BT_1312, Serine protease, Bacteroides thetaiotaomicron [Q8A862]

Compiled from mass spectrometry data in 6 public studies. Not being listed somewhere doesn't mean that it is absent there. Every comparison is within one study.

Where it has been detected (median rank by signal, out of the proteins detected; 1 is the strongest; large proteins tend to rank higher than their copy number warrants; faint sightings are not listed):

cultured cells (Bacteroides thetaiotaomicron with Agathobacter rectalis) — no. 44 of 2000 (1 study)
cultured cells — no. 80 of 1900 (4 studies, 42 to 180)

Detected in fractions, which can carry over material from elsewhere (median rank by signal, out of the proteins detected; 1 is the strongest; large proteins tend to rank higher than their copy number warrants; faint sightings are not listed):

cultured cells, membranes — no. 130 of 3200 (1 study)
cultured cells, outer membrane vesicles — no. 220 of 760 (1 study)

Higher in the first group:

bamH deletion vs wild type, in total membrane fraction of Bacteroides thetaiotaomicron VPI-5482 cultured anaerobically in rich medium: 1.7x (n=3)
BT1221 (G6PDH) deletion vs wild type, in whole cells of Bacteroides thetaiotaomicron VPI-5482: 1.9x (n=6)
rokA (glucokinase) deletion vs wild type, in whole cells of Bacteroides thetaiotaomicron VPI-5482: 1.6x (n=5)

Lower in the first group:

egg-white protein vs glucose as sole carbon source, in Bacteroides thetaiotaomicron VPI-5482 cultures in minimal medium: 1.5x (n=3)
glucose-6-phosphate dehydrogenase (BT1221) deletion vs wild type, in outer membrane vesicles from cultures of Bacteroides thetaiotaomicron VPI-5482: 1.5x (n=5)